Title: Chlorocebus sabaeus A0A0D9RKY6 (GLOBIN domain-containing protein)

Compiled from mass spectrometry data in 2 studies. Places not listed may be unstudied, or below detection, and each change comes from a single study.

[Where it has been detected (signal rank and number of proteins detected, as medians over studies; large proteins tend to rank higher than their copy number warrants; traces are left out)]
  COS-7 cells	#770 of 7900 (1 study)
  Vero E6 cells	#1600 of 6100 (1 study)

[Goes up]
  SARS-CoV-2 infection (24 h) vs mock, in Vero E6 African green monkey kidney cells: 1.9× (n=3)